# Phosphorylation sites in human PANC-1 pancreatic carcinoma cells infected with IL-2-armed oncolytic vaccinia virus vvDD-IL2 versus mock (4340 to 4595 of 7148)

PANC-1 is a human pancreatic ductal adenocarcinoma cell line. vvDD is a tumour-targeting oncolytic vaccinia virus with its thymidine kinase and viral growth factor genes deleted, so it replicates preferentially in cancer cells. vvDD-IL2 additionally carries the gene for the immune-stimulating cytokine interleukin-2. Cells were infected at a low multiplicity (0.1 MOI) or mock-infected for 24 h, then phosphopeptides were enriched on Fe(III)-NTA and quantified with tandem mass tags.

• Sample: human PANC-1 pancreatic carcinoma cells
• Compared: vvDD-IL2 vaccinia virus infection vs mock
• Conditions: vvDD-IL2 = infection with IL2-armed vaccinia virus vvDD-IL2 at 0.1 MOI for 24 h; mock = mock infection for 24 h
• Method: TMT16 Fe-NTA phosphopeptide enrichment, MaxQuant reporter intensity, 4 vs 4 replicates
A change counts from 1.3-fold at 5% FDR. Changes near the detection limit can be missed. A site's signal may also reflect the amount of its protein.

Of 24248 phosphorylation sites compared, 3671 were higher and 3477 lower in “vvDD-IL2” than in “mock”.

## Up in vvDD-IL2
• NCL T583 [P19338]  1.6-fold, 4/4 agree, q=0.02
• PDLIM5 S134 [Q96HC4]  1.6-fold, 4/4 agree, q=0.008
• SNRNP70 S266 [P08621]  1.6-fold, 4/4 agree, q=0.05
• KMT2A S2953 [Q03164]  1.6-fold, 4/4 agree, q=0.006
• CHAF1A S177 [Q13111]  1.6-fold, 4/4 agree, q=0.003
• SAFB S196 [Q15424]  1.6-fold, 4/4 agree, q=0.003
• ZC3H7A S374 [Q8IWR0]  1.6-fold, 4/4 agree, q=0.003
• PUF60 T314 [Q9UHX1]  1.6-fold, 4/4 agree, q=0.008
• ARHGAP21 S924 [Q5T5U3]  1.6-fold, 4/4 agree, q=0.001
• NBR1 S622 [Q14596]  1.6-fold, 4/4 agree, q=0.0003
• SRRM2 S2032 [Q9UQ35]  1.6-fold, 4/4 agree, q=0.03
• ZC3H18 S532 [Q86VM9]  1.6-fold, 4/4 agree, q=0.002
• NHERF1 S2 [O14745]  1.6-fold, 4/4 agree, q=0.002
• ZC3HAV1 S469 [Q7Z2W4]  1.6-fold, 4/4 agree, q=0.01
• SRSF6 T146 [Q13247]  1.6-fold, 4/4 agree, q=0.0005
• PRP4K S257 [Q13523]  1.6-fold, 4/4 agree, q=0.02
• PIN4 S23 [Q9Y237]  1.6-fold, 4/4 agree, q=0.0008
• PHF2 S1056 [O75151]  1.6-fold, 4/4 agree, q=0.0006
• RAD23B S166 [P54727]  1.6-fold, 4/4 agree, q=0.0004
• MYOF S1036 [Q9NZM1]  1.6-fold, 4/4 agree, q=0.003
• ITPRID2 S318 [P28290]  1.6-fold, 4/4 agree, q=0.003
• ARID4B S666 [Q4LE39]  1.6-fold, 4/4 agree, q=0.01
• SEPTIN9 S22 [Q9UHD8]  1.6-fold, 4/4 agree, q=0.02
• NCOA5 S381 [Q9HCD5]  1.6-fold, 4/4 agree, q=0.006
• PCNX1 S679 and/or T681 and/or S683 [Q96RV3]  1.6-fold, 4/4 agree, q=0.0007
• AHNAK T4430 [Q09666]  1.6-fold, 4/4 agree, q=0.005
• PRP4K S232 [Q13523]  1.6-fold, 4/4 agree, q=0.004
• ERBB2 S1107 [P04626]  1.6-fold, 4/4 agree, q=0.001
• ERCC6L S807 [Q2NKX8]  1.6-fold, 4/4 agree, q=0.0005
• PCF11 S487 [O94913]  1.6-fold, 4/4 agree, q=0.003
• RPLP2 S86 [P05387]  1.6-fold, 4/4 agree, q=0.0002
• ZC3H13 S241 [Q5T200]  1.6-fold, 4/4 agree, q=0.007
• SF3A2 S22 [Q15428]  1.6-fold, 4/4 agree, q=0.01
• NUDC S281 [Q9Y266]  1.6-fold, 4/4 agree, q=0.0004
• TARDBP S292 [Q13148]  1.6-fold, 4/4 agree, q=0.005
• MDC1 S1430 [Q14676]  1.6-fold, 4/4 agree, q=0.002
• YLPM1 S1089 [P49750]  1.6-fold, 4/4 agree, q=0.003
• DIDO1 S1456 [Q9BTC0]  1.6-fold, 4/4 agree, q=0.0006
• SNRNP27 S16 and/or T19 and/or S20 [Q8WVK2]  1.6-fold, 4/4 agree, q=0.04
• STX7 S129 [O15400]  1.6-fold, 4/4 agree, q=0.0004
• TRIM28 S473 [Q13263]  1.6-fold, 4/4 agree, q=0.01
• CDC42BPA S1654 [Q5VT25]  1.6-fold, 4/4 agree, q=0.0002
• CUEDC1 S286 [Q9NWM3]  1.6-fold, 4/4 agree, q=0.003
• OSBPL1A S509 [Q9BXW6]  1.6-fold, 4/4 agree, q=0.02
• HUWE1 S1695 [Q7Z6Z7]  1.6-fold, 4/4 agree, q=0.0004
• PRKCD Y313 [Q05655]  1.6-fold, 4/4 agree, q=0.002
• AHNAK2 S5428 [Q8IVF2]  1.6-fold, 4/4 agree, q=0.01
• SPN S336 [P16150]  1.6-fold, 4/4 agree, q=0.007
• AHNAK2 S4785 [Q8IVF2]  1.6-fold, 4/4 agree, q=0.01
• EIF2AK3 S688 [Q9NZJ5]  1.6-fold, 4/4 agree, q=0.02
• LIMA1 S242 [Q9UHB6]  1.6-fold, 4/4 agree, q=0.0007
• LCA5 S544 [Q86VQ0]  1.6-fold, 4/4 agree, q=0.002
• OPG062 T10 [P07396] from Vaccinia virus  1.6-fold, 4/4 agree, q=0.002
• RANBP2 S2589 [P49792]  1.6-fold, 4/4 agree, q=0.0008
• SRRM1 S292 [Q8IYB3]  1.6-fold, 4/4 agree, q=0.01
• BCORL1 S1470 [Q5H9F3]  1.6-fold, 4/4 agree, q=0.002
• RTN4 S12 [Q9NQC3]  1.6-fold, 4/4 agree, q=0.001
• HRH1 S275 [P35367]  1.6-fold, 4/4 agree, q=0.0003
• BCLAF1 S48 [Q9NYF8]  1.6-fold, 4/4 agree, q=0.04
• OPG129 S27 [P06440] from Vaccinia virus  1.6-fold, 4/4 agree, q=0.007
• RIC1 S1019 [Q4ADV7]  1.6-fold, 4/4 agree, q=0.003
• ZNF711 S459 [Q9Y462]  1.6-fold, 4/4 agree, q=0.02
• SH3BP5L S343 [Q7L8J4]  1.6-fold, 4/4 agree, q=0.04
• ZC3H13 S238 [Q5T200]  1.6-fold, 4/4 agree, q=0.005
• TP53BP1 S119 [Q12888]  1.6-fold, 4/4 agree, q=0.002
• YBX2 S74 [Q9Y2T7]  1.6-fold, 4/4 agree, q=0.0007
• SNX1 S58 [Q13596]  1.6-fold, 4/4 agree, q=0.04
• NECTIN2 S520 [Q92692]  1.6-fold, 4/4 agree, q=0.0004
• LMNA S395 [P02545]  1.6-fold, 4/4 agree, q=0.0005
• NFRKB S494 [Q6P4R8]  1.6-fold, 4/4 agree, q=0.004
• RTN4 S64 [Q9NQC3]  1.6-fold, 4/4 agree, q=0.003
• OPG027 S133 [P68600] from Vaccinia virus  1.6-fold, 4/4 agree, q=0.002
• TDRKH S270 [Q9Y2W6]  1.6-fold, 4/4 agree, q=0.0002
• PIP5K1A S460 [Q99755]  1.6-fold, 4/4 agree, q=0.03
• NUP205 S1167 [Q92621]  1.6-fold, 4/4 agree, q=0.003
• KDM2B S951 [Q8NHM5]  1.6-fold, 4/4 agree, q=0.02
• OPG099 T245 [P07612] from Vaccinia virus  1.6-fold, 4/4 agree, q=0.05
• ELMSAN1 S488 [A0A1C7CYX1]  1.6-fold, 4/4 agree, q=0.002
• SMNDC1 S63 [O75940]  1.6-fold, 4/4 agree, q=0.001
• ATL1 S10 [Q8WXF7]  1.6-fold, 4/4 agree, q=0.0002
• SNRPA S115 [P09012]  1.6-fold, 4/4 agree, q=0.0007
• PCM1 S1188 [Q15154]  1.6-fold, 4/4 agree, q=0.005
• TRRAP S2051 [Q9Y4A5]  1.6-fold, 4/4 agree, q=0.002
• JMJD1C S319 [Q15652]  1.6-fold, 4/4 agree, q=0.0004
• RPL30 S107 [P62888]  1.6-fold, 4/4 agree, q=0.006
• TUT1 S653 [Q9H6E5]  1.6-fold, 4/4 agree, q=0.002
• SH3KBP1 S540 [Q96B97]  1.6-fold, 4/4 agree, q=0.005
• VAPA S153 [Q9P0L0]  1.6-fold, 4/4 agree, q=0.001
• RIF1 S1384 [Q5UIP0]  1.6-fold, 4/4 agree, q=0.004
• PTPN13 S454 [Q12923]  1.6-fold, 4/4 agree, q=0.005
• BCLAF3 S192 [A2AJT9]  1.6-fold, 4/4 agree, q=0.0008
• BAZ1B S189 [Q9UIG0]  1.6-fold, 4/4 agree, q=0.001
• LIMA1 S704 [Q9UHB6]  1.6-fold, 4/4 agree, q=0.005
• EPS15 S790 [P42566]  1.6-fold, 4/4 agree, q=0.01
• ALDH3A2 S293 [P51648]  1.6-fold, 4/4 agree, q=0.005
• PPIG S658 [Q13427]  1.6-fold, 4/4 agree, q=0.004
• AFAP1 S277 [Q8N556]  1.6-fold, 4/4 agree, q=0.0004
• ARID4B S483 [Q4LE39]  1.6-fold, 4/4 agree, q=0.03
• HYCC2 T306 [Q8IXS8]  1.6-fold, 4/4 agree, q=0.04
• GPN1 S314 and/or S320 [Q9HCN4]  1.6-fold, 4/4 agree, q=0.03
• MATR3 S14 [P43243]  1.6-fold, 4/4 agree, q=0.003
• SPATS2L S455 [Q9NUQ6]  1.6-fold, 4/4 agree, q=0.0005
• ICE2 S457 [Q659A1]  1.6-fold, 4/4 agree, q=0.0003
• MARCKSL1 S151 [P49006]  1.6-fold, 4/4 agree, q=0.004
• PDS5B S1257 [Q9NTI5]  1.6-fold, 4/4 agree, q=8e-05
• ZNF318 S2150 [Q5VUA4]  1.6-fold, 4/4 agree, q=0.001
• AHNAK T4766 [Q09666]  1.6-fold, 4/4 agree, q=0.02
• ZDHHC20 S328 [Q5W0Z9]  1.6-fold, 4/4 agree, q=0.003
• FYTTD1 S23 [Q96QD9]  1.6-fold, 4/4 agree, q=0.0007
• ACBD3 S345 [Q9H3P7]  1.6-fold, 4/4 agree, q=0.003
• FNIP1 S220 [Q8TF40]  1.5-fold, 4/4 agree, q=0.004
• RNPS1 S266 [Q15287]  1.5-fold, 4/4 agree, q=0.03
• VEZT S617 [Q9HBM0]  1.5-fold, 4/4 agree, q=0.004
• FRMD5 S354 [Q7Z6J6]  1.5-fold, 4/4 agree, q=0.008
• CTTNBP2NL S560 [Q9P2B4]  1.5-fold, 4/4 agree, q=0.01
• NAA10 S189 [P41227]  1.5-fold, 4/4 agree, q=0.02
• RELL1 S166 [Q8IUW5]  1.5-fold, 4/4 agree, q=0.0005
• GPRIN1 S734 [Q7Z2K8]  1.5-fold, 4/4 agree, q=0.004
• AHNAK T553 [Q09666]  1.5-fold, 4/4 agree, q=0.0002
• USP28 S503 [Q96RU2]  1.5-fold, 4/4 agree, q=0.0002
• ERCC6L S988 [Q2NKX8]  1.5-fold, 4/4 agree, q=0.001
• DNAJB14 S67 [Q8TBM8]  1.5-fold, 4/4 agree, q=0.002
• ECE1 S51 [P42892]  1.5-fold, 4/4 agree, q=0.0003
• HMGB2 S35 [P26583]  1.5-fold, 4/4 agree, q=0.001
• STIM2 S599 [Q9P246]  1.5-fold, 4/4 agree, q=0.003
• PHF14 T287 [O94880]  1.5-fold, 4/4 agree, q=0.0002
• DDX10 S831 [Q13206]  1.5-fold, 4/4 agree, q=0.0002
• NES S809 [P48681]  1.5-fold, 4/4 agree, q=0.0002

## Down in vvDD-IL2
• LSR S646 [Q86X29]  1.5-fold, 4/4 agree, q=0.03
• MAP1B T2034 [P46821]  1.5-fold, 4/4 agree, q=0.02
• ATP9B T521 [O43861]  1.5-fold, 4/4 agree, q=0.02
• PTPN13 S240 [Q12923]  1.5-fold, 4/4 agree, q=0.005
• C2CD2 S519 [Q9Y426]  1.5-fold, 4/4 agree, q=0.006
• WASHC2A S1114 [Q641Q2]  1.5-fold, 4/4 agree, q=0.004
• AHNAK S2313 [Q09666]  1.5-fold, 4/4 agree, q=0.004
• JMJD1C S601 [Q15652]  1.5-fold, 4/4 agree, q=0.006
• HAUS6 S387 [Q7Z4H7]  1.5-fold, 4/4 agree, q=0.02
• SCAF4 T236 [O95104]  1.5-fold, 4/4 agree, q=0.005
• EPS8 T605 [Q12929]  1.5-fold, 4/4 agree, q=0.04
• CDC25B S353 [P30305]  1.5-fold, 4/4 agree, q=0.004
• CTNNA2 S651 [P26232]  1.5-fold, 4/4 agree, q=0.002
• PLCH2 S595 [O75038]  1.5-fold, 4/4 agree, q=0.003
• TSC1 T1047 [Q92574]  1.5-fold, 4/4 agree, q=0.03
• ZRANB2 S181 [O95218]  1.5-fold, 4/4 agree, q=0.006
• AHNAK2 T228 [Q8IVF2]  1.5-fold, 4/4 agree, q=0.03
• CCNY S100 [Q8ND76]  1.5-fold, 4/4 agree, q=0.009
• CTNND1 S920 [O60716]  1.5-fold, 4/4 agree, q=0.01
• MAP1B S2271 [P46821]  1.5-fold, 4/4 agree, q=0.03
• RIF1 T409 [Q5UIP0]  1.5-fold, 4/4 agree, q=0.009
• ULK1 S694 [O75385]  1.5-fold, 4/4 agree, q=0.002
• AP2M1 T156 [Q96CW1]  1.5-fold, 4/4 agree, q=0.002
• ZNF609 S1313 [O15014]  1.5-fold, 4/4 agree, q=0.0007
• JCAD S694 [Q9P266]  1.5-fold, 4/4 agree, q=0.01
• SF1 T277 [Q15637]  1.5-fold, 4/4 agree, q=0.004
• MKI67 S827 [P46013]  1.5-fold, 4/4 agree, q=0.003
• PXN S303 [P49023]  1.5-fold, 4/4 agree, q=0.01
• ZNF638 S1401 [Q14966]  1.5-fold, 4/4 agree, q=0.0003
• HDLBP S667 [Q00341]  1.5-fold, 4/4 agree, q=0.005
• SRRM2 S1561 [Q9UQ35]  1.5-fold, 4/4 agree, q=0.004
• CENPC T331 and/or S337 [Q03188]  1.5-fold, 4/4 agree, q=0.001
• BCL9 S687 [O00512]  1.5-fold, 4/4 agree, q=0.01
• AHNAK S2836 [Q09666]  1.5-fold, 4/4 agree, q=0.002
• BCL9L S1010 [Q86UU0]  1.5-fold, 4/4 agree, q=0.001
• ZNF638 S1910 [Q14966]  1.5-fold, 4/4 agree, q=0.007
• CWH43 S175 [Q9H720]  1.5-fold, 4/4 agree, q=0.006
• PPIP5K1 S1073 [Q6PFW1]  1.5-fold, 4/4 agree, q=0.01
• NOPCHAP1 S15 [Q8N5I9]  1.5-fold, 4/4 agree, q=0.01
• PRPF40A T373 [O75400]  1.5-fold, 4/4 agree, q=0.02
• AP3D1 S9 [O14617]  1.5-fold, 4/4 agree, q=0.02
• TBC1D10B S658 [Q4KMP7]  1.5-fold, 4/4 agree, q=0.0005
• EML1 S140 [O00423]  1.5-fold, 4/4 agree, q=0.01
• CTNNA1 S652 [P35221]  1.5-fold, 4/4 agree, q=0.02
• SLAIN2 S357 [Q9P270]  1.5-fold, 4/4 agree, q=0.001
• CCS S267 [O14618]  1.5-fold, 4/4 agree, q=0.01
• AAK1 S18 [Q2M2I8]  1.5-fold, 4/4 agree, q=0.01
• SCRIB S1475 [A0A0G2JPP5]  1.5-fold, 4/4 agree, q=0.001
• ARHGAP29 T1010 [Q52LW3]  1.5-fold, 4/4 agree, q=0.04
• KIF15 S568 [Q9NS87]  1.5-fold, 4/4 agree, q=0.006
• RNF25 S450 [Q96BH1]  1.5-fold, 4/4 agree, q=0.01
• MTA1 S576 [Q13330]  1.5-fold, 4/4 agree, q=0.0003
• NIPBL T599 [Q6KC79]  1.5-fold, 4/4 agree, q=0.002
• SMCR8 S400 [Q8TEV9]  1.5-fold, 4/4 agree, q=0.04
• CLIP2 S42 [Q9UDT6]  1.5-fold, 4/4 agree, q=0.0007
• KIFC1 S6 [Q9BW19]  1.5-fold, 4/4 agree, q=0.0003
• RIF1 T1161 [Q5UIP0]  1.5-fold, 4/4 agree, q=0.009
• DEPDC1 S110 [Q5TB30]  1.5-fold, 4/4 agree, q=0.0007
• PAF1 S117 [Q8N7H5]  1.5-fold, 4/4 agree, q=0.04
• LMNB1 S393 [P20700]  1.5-fold, 4/4 agree, q=0.001
• DBNL S283 [Q9UJU6]  1.5-fold, 4/4 agree, q=0.01
• UBA1 S835 [P22314]  1.5-fold, 4/4 agree, q=0.03
• CSNK1E S363 [P49674]  1.5-fold, 4/4 agree, q=0.002
• SUFU S481 [Q9UMX1]  1.5-fold, 4/4 agree, q=0.03
• PPP1R12A S472 [O14974]  1.5-fold, 4/4 agree, q=0.02
• NCOA3 S694 [Q9Y6Q9]  1.5-fold, 4/4 agree, q=0.0004
• NFATC2IP S90 and/or S92 [Q8NCF5]  1.5-fold, 4/4 agree, q=0.02
• ABCC1 T931 [P33527]  1.5-fold, 4/4 agree, q=0.005
• mkl1 T673 [A0A494BZX7]  1.5-fold, 4/4 agree, q=0.02
• MTUS1 S443 [Q9ULD2]  1.5-fold, 4/4 agree, q=0.006
• DYNC1LI1 S421 [Q9Y6G9]  1.5-fold, 4/4 agree, q=0.007
• CEP170 S1521 [Q5SW79]  1.5-fold, 4/4 agree, q=0.01
• MKI67 S1071 [P46013]  1.5-fold, 4/4 agree, q=0.001
• MKI67 S1861 [P46013]  1.5-fold, 4/4 agree, q=0.0008
• RB1 T826 [P06400]  1.5-fold, 4/4 agree, q=0.04
• BIRC6 T3931 [Q9NR09]  1.5-fold, 4/4 agree, q=0.002
• CEBPG S56 [P53567]  1.5-fold, 4/4 agree, q=0.006
• ECT2 S367 [Q9H8V3]  1.5-fold, 4/4 agree, q=0.02
• ANK1 S429 [P16157]  1.5-fold, 4/4 agree, q=0.008
• ADAM17 S770 [P78536]  1.5-fold, 4/4 agree, q=0.002
• USP6NL S784 [Q92738]  1.5-fold, 4/4 agree, q=0.03
• VAMP5 S41 [O95183]  1.5-fold, 4/4 agree, q=0.004
• DAG1 S807 [Q14118]  1.5-fold, 4/4 agree, q=0.003
• ANKLE2 T751 [Q86XL3]  1.5-fold, 4/4 agree, q=0.009
• SUPT16H S1015 [Q9Y5B9]  1.4-fold, 4/4 agree, q=0.01
• TRIP11 S1859 [Q15643]  1.4-fold, 4/4 agree, q=0.002
• SLF2 S568 [Q8IX21]  1.4-fold, 4/4 agree, q=0.0008
• WDR46 S41 [O15213]  1.4-fold, 4/4 agree, q=0.003
• PRPF3 S133 [O43395]  1.4-fold, 4/4 agree, q=0.0009
• CEP170 T1533 [Q5SW79]  1.4-fold, 4/4 agree, q=0.005
• MDC1 S1820 [Q14676]  1.4-fold, 4/4 agree, q=0.002
• UBE2E1 S2 [P51965]  1.4-fold, 4/4 agree, q=0.02
• PWWP2B S250 [Q6NUJ5]  1.4-fold, 4/4 agree, q=0.0003
• KIAA1671 S366 [Q9BY89]  1.4-fold, 4/4 agree, q=0.02
• ATP7A S1435 [Q04656]  1.4-fold, 4/4 agree, q=0.02
• RANBP2 T1513 [P49792]  1.4-fold, 4/4 agree, q=0.001
• HSP90AB1 T285 [P08238]  1.4-fold, 4/4 agree, q=0.009
• GEMIN8 S117 [Q9NWZ8]  1.4-fold, 4/4 agree, q=0.01
• ARHGEF16 S6 [Q5VV41]  1.4-fold, 4/4 agree, q=0.009
• LMNA T24 [P02545]  1.4-fold, 4/4 agree, q=0.007
• KIF4A S394 [O95239]  1.4-fold, 4/4 agree, q=0.0004
• LARP1 S1040 [Q6PKG0]  1.4-fold, 4/4 agree, q=0.04
• SSH2 T779 [Q76I76]  1.4-fold, 4/4 agree, q=0.03
• INCENP S275 [Q9NQS7]  1.4-fold, 4/4 agree, q=0.006
• TAB2 S524 [Q9NYJ8]  1.4-fold, 4/4 agree, q=0.005
• GPR39 S256 [O43194]  1.4-fold, 4/4 agree, q=0.02
• SLC4A7 S76 [Q9Y6M7]  1.4-fold, 4/4 agree, q=0.02
• SUPT6H T1523 [Q7KZ85]  1.4-fold, 4/4 agree, q=0.001
• CDCA3 T177 [Q99618]  1.4-fold, 4/4 agree, q=0.006
• RAPH1 S965 [Q70E73]  1.4-fold, 4/4 agree, q=0.01
• SPEN S1983 [Q96T58]  1.4-fold, 4/4 agree, q=0.03
• CLASP2 S370 [O75122]  1.4-fold, 4/4 agree, q=0.006
• CLASRP S547 [Q8N2M8]  1.4-fold, 4/4 agree, q=0.002
• AKAP12 S544 [Q02952]  1.4-fold, 4/4 agree, q=0.03
• PRPF6 S279 [O94906]  1.4-fold, 4/4 agree, q=0.002
• HIC2 S348 [Q96JB3]  1.4-fold, 4/4 agree, q=0.008
• LIMA1 S709 [Q9UHB6]  1.4-fold, 4/4 agree, q=0.001
• SIPA1L1 S211 [O43166]  1.4-fold, 4/4 agree, q=0.006
• CLASP1 S649 [Q7Z460]  1.4-fold, 4/4 agree, q=0.02
• TJP2 S430 and/or S431 [Q9UDY2]  1.4-fold, 4/4 agree, q=0.02
• MBP S40 [P02686]  1.4-fold, 4/4 agree, q=0.03
• RANBP2 T2005 [P49792]  1.4-fold, 4/4 agree, q=0.005
• INCENP S446 [Q9NQS7]  1.4-fold, 4/4 agree, q=0.007
• LLGL2 S680 [Q6P1M3]  1.4-fold, 4/4 agree, q=0.009
• DSTN S3 [P60981]  1.4-fold, 4/4 agree, q=0.01
• INPP5F S935 [Q9Y2H2]  1.4-fold, 4/4 agree, q=0.02
• CCDC88C S1887 [Q9P219]  1.4-fold, 4/4 agree, q=0.03
• PHF8 S857 [Q9UPP1]  1.4-fold, 4/4 agree, q=0.001